# CELE_F07G6.10 – Saposin B-type domain-containing protein, Caenorhabditis elegans [A3FPJ3]

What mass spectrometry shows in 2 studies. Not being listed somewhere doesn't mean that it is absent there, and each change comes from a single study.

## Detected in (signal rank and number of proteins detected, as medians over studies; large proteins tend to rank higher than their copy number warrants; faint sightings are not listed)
• whole organism: #2800 of 5300 (1 study)

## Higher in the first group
• adult day 12 vs adult day 2, both control RNAi — whole adult Caenorhabditis elegans worms fed E. coli HT115 — 3.1× (n=5)

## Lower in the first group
• ncl-1 RNAi vs control RNAi at adult day 12 — whole adult Caenorhabditis elegans worms fed E. coli HT115 — 2.8× (n=5)